**ybfK – Carboxylesterase YbfK in Bacillus subtilis**

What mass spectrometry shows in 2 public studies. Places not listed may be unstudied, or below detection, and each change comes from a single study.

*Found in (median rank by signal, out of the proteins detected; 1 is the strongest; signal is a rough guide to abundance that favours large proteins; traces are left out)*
- cultured cells | no. 1100 of 1700 (1 study)

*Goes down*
- 3% ethanol (60 min) vs untreated — Bacillus subtilis PY79 wild-type cells — quantified only in WT untreated (n=3)
- 3% ethanol (60 min) vs untreated, in stressosome deletion strain — Bacillus subtilis PY79 cells with clean deletion of rsbRA-rsbS and all other stressosome components — quantified only in Deletion untreated (n=3)
- 3% ethanol (60 min) vs untreated, in rsbRA/rsbS stop-codon strain — Bacillus subtilis PY79 cells with stop codons in rsbRA and rsbS and deletion of other stressosome components — quantified only in Stop untreated (n=3)